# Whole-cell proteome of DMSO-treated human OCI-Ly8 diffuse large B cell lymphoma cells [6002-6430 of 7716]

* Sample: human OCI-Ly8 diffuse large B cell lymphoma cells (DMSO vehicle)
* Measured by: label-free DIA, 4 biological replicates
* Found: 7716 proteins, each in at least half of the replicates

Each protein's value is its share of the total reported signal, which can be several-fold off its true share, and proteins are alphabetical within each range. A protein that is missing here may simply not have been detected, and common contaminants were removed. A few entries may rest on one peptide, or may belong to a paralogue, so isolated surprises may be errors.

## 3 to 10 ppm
ABHD6 (Monoacylglycerol lipase ABHD6); ABITRAM (Protein Abitram); ACAD10 (Acyl-CoA dehydrogenase family member 10); AKAP10 (A-kinase anchor protein 10, mitochondrial); ALCAM (CD166 antigen); ALMS1 (Centrosome-associated protein ALMS1); AP4E1 (AP-4 complex subunit epsilon-1); APLF (Aprataxin and PNK-like factor); ARHGEF11 (Rho guanine nucleotide exchange factor 11); ARSA (Arylsulfatase A); B4GAT1 (Beta-1,4-glucuronyltransferase 1); BMI1 (Polycomb complex protein BMI-1); BRMS1 (Breast cancer metastasis-suppressor 1); BTN3A1 (Butyrophilin subfamily 3 member A1); C1GALT1C1 (C1GALT1-specific chaperone 1); CA2 (Carbonic anhydrase 2); CAMKK2 (Calcium/calmodulin-dependent protein kinase kinase 2); CANT1 (Soluble calcium-activated nucleotidase 1); CASP9 (Caspase-9); CCNF (Cyclin-F); CCNY (Cyclin-Y); CD84 (SLAM family member 5); CEP128 (Centrosomal protein of 128 kDa); CFAP97 (Cilia- and flagella-associated protein 97); CHCHD4 (Mitochondrial intermembrane space import and assembly protein 40); CLIP2 (CAP-Gly domain-containing linker protein 2); CNEP1R1 (Nuclear envelope phosphatase-regulatory subunit 1); CNNM4 (Metal transporter CNNM4); DFFB (DNA fragmentation factor subunit beta); DGKE (Diacylglycerol kinase epsilon).
DHRS11 (Dehydrogenase/reductase SDR family member 11); DHX40 (Probable ATP-dependent RNA helicase DHX40); DNAJC16 (DnaJ homolog subfamily C member 16); DTWD2 (tRNA-uridine aminocarboxypropyltransferase 2); E2F8 (Transcription factor E2F8); ENAH (Protein enabled homolog); ENDOD1 (Endonuclease domain-containing 1 protein); EPB41L5 (Band 4.1-like protein 5); ERCC4 (DNA repair endonuclease XPF); FAM117B (Protein FAM117B); FAM3A (Protein FAM3A); FBRS (Probable fibrosin-1); FEM1B (Protein fem-1 homolog B); FHIP2A (FHF complex subunit HOOK interacting protein 2A); FNDC3B (Fibronectin type III domain-containing protein 3B); FOXRED2 (FAD-dependent oxidoreductase domain-containing protein 2); GALNT12 (Polypeptide N-acetylgalactosaminyltransferase 12); GCSH (Glycine cleavage system H protein, mitochondrial); GID4 (Glucose-induced degradation protein 4 homolog); GNA12 (Guanine nucleotide-binding protein subunit alpha-12); GPATCH2 (G patch domain-containing protein 2); GPR180 (Integral membrane protein GPR180); GRAMD1A (Protein Aster-A); GSKIP (GSK3B-interacting protein); GTF2A1 (Transcription initiation factor IIA subunit 1); HELB (DNA helicase B); HLA-DOB (HLA class II histocompatibility antigen, DO beta chain); IFIT3 (Interferon-induced protein with tetratricopeptide repeats 3); IKBKE (Inhibitor of nuclear factor kappa-B kinase subunit epsilon); ILRUN (Protein ILRUN).
INPP4A (Inositol polyphosphate-4-phosphatase type I A); IP6K1 (Inositol hexakisphosphate kinase 1); IPPK (Inositol-pentakisphosphate 2-kinase); JMJD4 (2-oxoglutarate and iron-dependent oxygenase JMJD4); KBTBD8 (Kelch repeat and BTB domain-containing protein 8); KCTD12 (BTB/POZ domain-containing protein KCTD12); KCTD20 (BTB/POZ domain-containing protein KCTD20); KIF1C (Kinesin-like protein KIF1C); KMO (Kynurenine 3-monooxygenase); KRTCAP2 (Dolichyl-diphosphooligosaccharide--protein glycosyltransferase subunit KCP2); L3HYPDH (Trans-3-hydroxy-L-proline dehydratase); LENG1 (Leukocyte receptor cluster member 1); LPP (Lipoma-preferred partner); LSR (Lipolysis-stimulated lipoprotein receptor); MAD2L1BP (MAD2L1-binding protein); MCM8 (DNA helicase MCM8); MCRIP1 (Mapk-regulated corepressor-interacting protein 1); MDK (Midkine); MED30 (Mediator of RNA polymerase II transcription subunit 30); MELK (Maternal embryonic leucine zipper kinase); MEX3C (RNA-binding E3 ubiquitin-protein ligase MEX3C); MFSD10 (Major facilitator superfamily domain-containing protein 10); MIER3 (Mesoderm induction early response protein 3); MINK1 (Misshapen-like kinase 1); MKNK1 (MAP kinase-interacting serine/threonine-protein kinase 1); MMS22L (Protein MMS22-like); MOCS3 (Adenylyltransferase and sulfurtransferase MOCS3); MON1A (Vacuolar fusion protein MON1 homolog A); MRS2 (Magnesium transporter MRS2 homolog, mitochondrial); MSL2 (E3 ubiquitin-protein ligase MSL2).
MTFMT (Methionyl-tRNA formyltransferase, mitochondrial); MTNAP1 (Mitochondrial nucleoid-associated protein 1); MYO19 (Unconventional myosin-XIX); MYORG (Myogenesis-regulating glycosidase); NAGA (Alpha-N-acetylgalactosaminidase); NANP (N-acylneuraminate-9-phosphatase); NAPB (Beta-soluble NSF attachment protein); NF1 (Neurofibromin); NOTCH1 (Neurogenic locus notch homolog protein 1); NPRL3 (GATOR1 complex protein NPRL3); NRBF2 (Nuclear receptor-binding factor 2); NUDT22 (Uridine diphosphate glucose pyrophosphatase NUDT22); OGFOD3 (2-oxoglutarate and iron-dependent oxygenase domain-containing protein 3); OSBPL7 (Oxysterol-binding protein-related protein 7); OXNAD1 (Oxidoreductase NAD-binding domain-containing protein 1); PACSIN1 (Protein kinase C and casein kinase substrate in neurons protein 1); PARS2 (Probable proline--tRNA ligase, mitochondrial); PDCD2 (Programmed cell death protein 2); PGM2L1 (Glucose 1,6-bisphosphate synthase); PHF21A (PHD finger protein 21A); PI15 (Peptidase inhibitor 15); PIGU (GPI-anchor transamidase component PIGU); PKN2 (Serine/threonine-protein kinase N2); PLGRKT (Plasminogen receptor (KT)); PLXNA1 (Plexin-A1); POC5 (Centrosomal protein POC5); PPP1R3D (Protein phosphatase 1 regulatory subunit 3D); PRR14L (Protein PRR14L); PTGR3 (Prostaglandin reductase 3); PXMP4 (Peroxisomal membrane protein 4).
PXN (Paxillin); RAB28 (Ras-related protein Rab-28); RAB3A (Ras-related protein Rab-3A); RAB6C (Ras-related protein Rab-6C); RAD51C (DNA repair protein RAD51 homolog 3); RAVER2 (Ribonucleoprotein PTB-binding 2); RBM23 (Probable RNA-binding protein 23); RCBTB2 (RCC1 and BTB domain-containing protein 2); RCOR2 (REST corepressor 2); RNF13 (E3 ubiquitin-protein ligase RNF13); RPUSD1 (RNA pseudouridylate synthase domain-containing protein 1); RUBCN (Run domain Beclin-1-interacting and cysteine-rich domain-containing protein); RUSF1 (RUS family member 1); RXRB (Retinoic acid receptor RXR-beta); SEC14L1 (SEC14-like protein 1); SEC14L2 (SEC14-like protein 2); SESN2 (Sestrin-2); SHTN1 (Shootin-1); SIK2 (Serine/threonine-protein kinase SIK2); SIKE1 (Suppressor of IKBKE 1); SLC15A3 (Solute carrier family 15 member 3); SLC15A4 (Solute carrier family 15 member 4); SLC25A14 (Brain mitochondrial carrier protein 1); SLC29A3 (Equilibrative nucleoside transporter 3); SLC35E1 (Solute carrier family 35 member E1); SLC39A11 (Zinc transporter ZIP11); SLC5A3 (Sodium/myo-inositol cotransporter); SLF2 (SMC5-SMC6 complex localization factor protein 2); SLX4 (Structure-specific endonuclease subunit SLX4); SNAPIN (SNARE-associated protein Snapin).
SNCB (Beta-synuclein); SPI1 (Transcription factor PU.1); SUFU (Suppressor of fused homolog); TAF6L (TAF6-like RNA polymerase II p300/CBP-associated factor-associated factor 65 kDa subunit 6L); TBC1D22B (TBC1 domain family member 22B); TBPL1 (TATA box-binding protein-like 1); TEFM (Transcription elongation factor, mitochondrial); TMBIM6 (Bax inhibitor 1); TMEM186 (Transmembrane protein 186); TMEM87A (Transmembrane protein 87A); TMPPE (Transmembrane protein with metallophosphoesterase domain); TNRC6A (Trinucleotide repeat-containing gene 6A protein); TPM2 (Tropomyosin beta chain); TPRN (Taperin); TRAF4 (TNF receptor-associated factor 4); TRIM13 (E3 ubiquitin-protein ligase TRIM13); TRIM38 (E3 ubiquitin-protein ligase TRIM38); TSEN15 (tRNA-splicing endonuclease subunit Sen15); TTC13 (Tetratricopeptide repeat protein 13); TTC19 (Tetratricopeptide repeat protein 19, mitochondrial); TUBGCP5 (Gamma-tubulin complex component 5); TUT4 (Terminal uridylyltransferase 4); UBE3D (E3 ubiquitin-protein ligase E3D); UNC119 (Protein unc-119 homolog A); UQCC5 (Ubiquinol-cytochrome c reductase complex assembly factor 5); UQCR11 (Cytochrome b-c1 complex subunit 10); UXT (Protein UXT); VAMP3 (Vesicle-associated membrane protein 3); VGLL4 (Transcription cofactor vestigial-like protein 4); VHL (von Hippel-Lindau disease tumor suppressor).
VMP1 (Vacuole membrane protein 1); WDFY2 (WD repeat and FYVE domain-containing protein 2); WIPI1 (WD repeat domain phosphoinositide-interacting protein 1); WWC3 (Protein WWC3); YAE1 (Protein YAE1 homolog); YAF2 (YY1-associated factor 2); ZCCHC7 (Zinc finger CCHC domain-containing protein 7); ZDHHC17 (Palmitoyltransferase ZDHHC17); ZDHHC3 (Palmitoyltransferase ZDHHC3); ZFYVE19 (Abscission/NoCut checkpoint regulator); ZFYVE27 (Protrudin); ZNF121 (Zinc finger protein 121); ZNF414 (Zinc finger protein 414); ZNF445 (Zinc finger protein 445); ZNF740 (Zinc finger protein 740).

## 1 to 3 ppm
ABHD5 (1-acylglycerol-3-phosphate O-acyltransferase ABHD5); ACADS (Short-chain specific acyl-CoA dehydrogenase, mitochondrial); ACP2 (Lysosomal acid phosphatase); ADAM9 (Disintegrin and metalloproteinase domain-containing protein 9); ALG9 (Alpha-1,2-mannosyltransferase ALG9); ALKBH2 (DNA oxidative demethylase ALKBH2); ANAPC16 (Anaphase-promoting complex subunit 16); ANO10 (Anoctamin-10); APBB2 (Amyloid beta precursor protein binding family B member 2); ARL6IP6 (ADP-ribosylation factor-like protein 6-interacting protein 6); ARNT (Aryl hydrocarbon receptor nuclear translocator); ATP11B (Phospholipid-transporting ATPase IF); ATP4A (Potassium-transporting ATPase alpha chain 1); ATRIP (ATR-interacting protein); B3GNT2 (N-acetyllactosaminide beta-1,3-N-acetylglucosaminyltransferase 2); BANP (Protein BANP); BCAS3 (BCAS3 microtubule associated cell migration factor); BCKDHB (2-oxoisovalerate dehydrogenase subunit beta, mitochondrial); BLOC1S2 (Biogenesis of lysosome-related organelles complex 1 subunit 2); BLTP3B (Bridge-like lipid transfer protein family member 3B); BMPR2 (Bone morphogenetic protein receptor type-2); BNIP2 (BCL2/adenovirus E1B 19 kDa protein-interacting protein 2); BRCA1 (Breast cancer type 1 susceptibility protein); BRD1 (Bromodomain-containing protein 1); C15orf40 (UPF0235 protein C15orf40); C5orf24 (UPF0461 protein C5orf24); CBFA2T3 (Protein CBFA2T3).
CCDC71L (Coiled-coil domain-containing protein 71L); CCDC90B (Coiled-coil domain-containing protein 90B, mitochondrial); CCNL2 (Cyclin-L2); CD82 (CD82 antigen); CDC25B (M-phase inducer phosphatase 2); CDC25C (M-phase inducer phosphatase 3); CDK14 (Cyclin-dependent kinase 14); CENPQ (Centromere protein Q); CEP152 (Centrosomal protein of 152 kDa); CEP57 (Centrosomal protein of 57 kDa); CEP63 (Centrosomal protein of 63 kDa); CERS5 (Ceramide synthase 5); CHD6 (Chromodomain-helicase-DNA-binding protein 6); CHKB (Choline/ethanolamine kinase); CHML (Rab proteins geranylgeranyltransferase component A 2); CHST2 (Carbohydrate sulfotransferase 2); CIB1 (Calcium and integrin-binding protein 1); CMC2 (COX assembly mitochondrial protein 2 homolog); CMTM3 (CKLF-like MARVEL transmembrane domain-containing protein 3); COPRS (Coordinator of PRMT5 and differentiation stimulator); COX11 (Cytochrome c oxidase assembly protein COX11, mitochondrial); COX19 (Cytochrome c oxidase assembly protein COX19); CREBBP (CREB-binding protein); DCAF4 (DDB1- and CUL4-associated factor 4); DCAF6 (DDB1- and CUL4-associated factor 6); DDN (Dendrin); DDX59 (Probable ATP-dependent RNA helicase DDX59).
DENND1A (DENN domain-containing protein 1A); DENND6A (Protein DENND6A); DEPDC5 (GATOR1 complex protein DEPDC5); DHRS13 (Dehydrogenase/reductase SDR family member 13); DIS3L (DIS3-like exonuclease 1); DNAJC6 (Auxilin); DOK1 (Docking protein 1); DOLPP1 (Dolichyldiphosphatase 1); DONSON (Protein downstream neighbor of Son); DOT1L (Histone-lysine N-methyltransferase, H3 lysine-79 specific); DPCD (Protein DPCD); DPH7 (Diphthine methyltransferase); DUSP22 (Dual specificity protein phosphatase 22); EDEM1 (ER degradation-enhancing alpha-mannosidase-like protein 1); ENTPD1 (Ectonucleoside triphosphate diphosphohydrolase 1); EPC1 (Enhancer of polycomb homolog 1); ERCC8 (DNA excision repair protein ERCC-8); ERF (ETS domain-containing transcription factor ERF); ESCO2 (N-acetyltransferase ESCO2); EXOC6B (Exocyst complex component 6B); EXTL2 (Exostosin-like 2); FAM177A1 (Protein FAM177A1); FAM193B (Protein FAM193B); FBXL3 (F-box/LRR-repeat protein 3); FBXO30 (F-box only protein 30); FBXO38 (F-box only protein 38); FCHO2 (F-BAR domain only protein 2).
FER (Tyrosine-protein kinase Fer); FERRY3 (Ferry endosomal RAB5 effector complex subunit 3); FKBP7 (Peptidyl-prolyl cis-trans isomerase FKBP7); FKRP (Ribitol 5-phosphate transferase FKRP); FMNL2 (Formin-like protein 2); FSD1L (FSD1-like protein); GDAP2 (Ganglioside-induced differentiation-associated protein 2); GIMAP2 (GTPase IMAP family member 2); GIMAP6 (GTPase IMAP family member 6); GJC1 (Gap junction gamma-1 protein); GOLM1 (Golgi membrane protein 1); GOLM2 (Protein GOLM2); GPC2 (Glypican-2); GPRIN3 (G protein-regulated inducer of neurite outgrowth 3); GRIP1 (Glutamate receptor-interacting protein 1); H1-10 (Histone H1.10); H2BC18/H2BC9 (Histone H2B type 2-F); HEATR5A (HEAT repeat-containing protein 5A); HOXB4 (Homeobox protein Hox-B4); HSCB (Iron-sulfur cluster co-chaperone protein HscB); HSD17B8 ((3R)-3-hydroxyacyl-CoA dehydrogenase); HSF2 (Heat shock factor protein 2); HSPBAP1 (HSPB1-associated protein 1); IFIT2 (Interferon-induced protein with tetratricopeptide repeats 2); IFNGR2 (Interferon gamma receptor 2); IFT22 (Intraflagellar transport protein 22 homolog); INO80 (Chromatin-remodeling ATPase INO80).
IRF2BPL (Probable E3 ubiquitin-protein ligase IRF2BPL); IRF5 (Interferon regulatory factor 5); IRF9 (Interferon regulatory factor 9); ITPRIPL1 (Inositol 1,4,5-trisphosphate receptor-interacting protein-like 1); IVNS1ABP (Influenza virus NS1A-binding protein); KAT14 (Cysteine-rich protein 2-binding protein); KATNA1 (Katanin p60 ATPase-containing subunit A1); KBTBD6 (Kelch repeat and BTB domain-containing protein 6); KLHL18 (Kelch-like protein 18); KLHL6 (Kelch-like protein 6); LAT2 (Linker for activation of T-cells family member 2); LIAT1 (Protein LIAT1); LIN54 (Protein lin-54 homolog); LMTK2 (Serine/threonine-protein kinase LMTK2); LZTR1 (Leucine-zipper-like transcriptional regulator 1); MAP2 (Microtubule-associated protein 2); MAST3 (Microtubule-associated serine/threonine-protein kinase 3); MBIP (MAP3K12-binding inhibitory protein 1); MCEE (Methylmalonyl-CoA epimerase, mitochondrial); MCM9 (DNA helicase MCM9); MCTP2 (Multiple C2 and transmembrane domain-containing protein 2); MED26 (Mediator of RNA polymerase II transcription subunit 26); MFSD12 (Major facilitator superfamily domain-containing protein 12); MGAT5 (Alpha-1,6-mannosylglycoprotein 6-beta-N-acetylglucosaminyltransferase A); MIIP (Migration and invasion-inhibitory protein); MND1 (Meiotic nuclear division protein 1 homolog); MRTFA (Myocardin-related transcription factor A).
MTFR1L (Mitochondrial fission regulator 1-like); NABP1 (SOSS complex subunit B2); NDUFB2 (NADH dehydrogenase [ubiquinone] 1 beta subcomplex subunit 2, mitochondrial); NFX1 (Transcriptional repressor NF-X1); NIBAN1 (Protein Niban 1); PAN2 (PAN2-PAN3 deadenylation complex catalytic subunit PAN2); PCBD2 (Pterin-4-alpha-carbinolamine dehydratase 2); PCIF1 (mRNA (2'-O-methyladenosine-N(6)-)-methyltransferase); PFDN1 (Prefoldin subunit 1); PHACTR4 (Phosphatase and actin regulator 4); PIBF1 (Progesterone-induced-blocking factor 1); PLD6 (Mitochondrial cardiolipin hydrolase); PNISR (Arginine/serine-rich protein PNISR); POC1A (POC1 centriolar protein homolog A); POFUT2 (GDP-fucose protein O-fucosyltransferase 2); POLK (DNA polymerase kappa); POLR1H (DNA-directed RNA polymerase I subunit RPA12); POLR3G (DNA-directed RNA polymerase III subunit RPC7); POLR3GL (DNA-directed RNA polymerase III subunit RPC7-like); POP5 (Ribonuclease P/MRP protein subunit POP5); PPCDC (Phosphopantothenoylcysteine decarboxylase); PPP2R2D (Serine/threonine-protein phosphatase 2A 55 kDa regulatory subunit B delta isoform); PRKCE (Protein kinase C epsilon type); PTOV1 (Prostate tumor-overexpressed gene 1 protein); PTPN6 (Tyrosine-protein phosphatase non-receptor type 6); PTPRE (Receptor-type tyrosine-protein phosphatase epsilon); RAD51 (DNA repair protein RAD51 homolog 1).
RAD51B (DNA repair protein RAD51 homolog 2); RAD51D (DNA repair protein RAD51 homolog 4); RAI1 (Retinoic acid-induced protein 1); RBL1 (Retinoblastoma-like protein 1); RBM18 (Probable RNA-binding protein 18); RETREG2 (Reticulophagy regulator 2); RHOC (Rho-related GTP-binding protein RhoC); RLF (Zinc finger protein Rlf); RMND1 (Required for meiotic nuclear division protein 1 homolog); RNF10 (E3 ubiquitin-protein ligase RNF10); RNF141 (RING finger protein 141); RNF146 (E3 ubiquitin-protein ligase RNF146); RNF187 (E3 ubiquitin-protein ligase RNF187); RTTN (Rotatin); SCRN3 (Secernin-3); SDHD (Succinate dehydrogenase [ubiquinone] cytochrome b small subunit, mitochondrial); SH3TC1 (SH3 domain and tetratricopeptide repeat-containing protein 1); SLC25A42 (Mitochondrial coenzyme A transporter SLC25A42); SLC38A7 (Sodium-coupled neutral amino acid transporter 7); SLC39A1 (Zinc transporter ZIP1); SLC6A6 (Sodium- and chloride-dependent taurine transporter); SLC9A6 (Sodium/hydrogen exchanger 6); SMIM13 (Small integral membrane protein 13); SNRNP48 (U11/U12 small nuclear ribonucleoprotein 48 kDa protein); SNX14 (Sorting nexin-14); SNX18 (Sorting nexin-18); SPG11 (Spatacsin).
SPOP (Speckle-type POZ protein); SPRYD3 (SPRY domain-containing protein 3); SREBF2 (Sterol regulatory element-binding protein 2); ST8SIA4 (CMP-N-acetylneuraminate-poly-alpha-2,8-sialyltransferase); STS (Steryl-sulfatase); STX2 (Syntaxin-2); SUPT7L (STAGA complex 65 subunit gamma); SUSD6 (Sushi domain-containing protein 6); SUV39H2 (Histone-lysine N-methyltransferase SUV39H2); TACC1 (Transforming acidic coiled-coil-containing protein 1); TAF9B (Transcription initiation factor TFIID subunit 9B); TBC1D7 (TBC1 domain family member 7); TBCEL (Tubulin-specific chaperone cofactor E-like protein); TBL1X (F-box-like/WD repeat-containing protein TBL1X); TCEAL4 (Transcription elongation factor A protein-like 4); TCF12 (Transcription factor 12); TCHP (Trichoplein keratin filament-binding protein); TEC (Tyrosine-protein kinase Tec); TEX2 (Testis-expressed protein 2); TLR2 (Toll-like receptor 2); TMEM161B (Transmembrane protein 161B); TMEM179B (Transmembrane protein 179B); TNFRSF8 (Tumor necrosis factor receptor superfamily member 8); TOMM40L (Mitochondrial import receptor subunit TOM40B); TPST2 (Protein-tyrosine sulfotransferase 2); TRAF5 (TNF receptor-associated factor 5); TSC22D2 (TSC22 domain family protein 2).
TUFT1 (Tuftelin); TXN2 (Thioredoxin, mitochondrial); UBE2J2 (Ubiquitin-conjugating enzyme E2 J2); UBOX5 (RING finger protein 37); USP11 (Ubiquitin carboxyl-terminal hydrolase 11); USP12/USP46 (Ubiquitin carboxyl-terminal hydrolase 12); USP32 (Ubiquitin carboxyl-terminal hydrolase 32); VAMP4 (Vesicle-associated membrane protein 4); VCPKMT (Protein N-lysine methyltransferase METTL21D); ZDHHC9 (Palmitoyltransferase ZDHHC9); ZFAND3 (AN1-type zinc finger protein 3); ZFTRAF1 (Zinc finger TRAF-type-containing protein 1); ZNF184 (Zinc finger protein 184); ZNF195 (Zinc finger protein 195); ZNF286B/FOXO3B (Putative zinc finger protein 286B); ZNF66 (Zinc finger protein 66); ZNF668 (Zinc finger protein 668); ZSCAN18 (Zinc finger and SCAN domain-containing protein 18).